ppk (Polyphosphate kinase) in Bordetella pertussis

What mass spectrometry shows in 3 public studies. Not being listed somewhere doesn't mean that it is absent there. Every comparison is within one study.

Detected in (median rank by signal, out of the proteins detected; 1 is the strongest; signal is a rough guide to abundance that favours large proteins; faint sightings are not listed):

cultured cells; rank 480 of 1500 (3 studies, 390 to 1000)

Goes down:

hfq deletion vs wild type, both in iron-replete medium [Bordetella pertussis Tohama I cultured in Steiner-Scholte medium]: 7.4-fold (n=4)
iron-depleted vs iron-replete medium, wild type [Bordetella pertussis Tohama I cultured in Steiner-Scholte medium]: 9.9-fold (n=4)
iron-depleted vs iron-replete medium, hfq mutant [Bordetella pertussis Tohama I cultured in Steiner-Scholte medium]: 1.6-fold (n=4)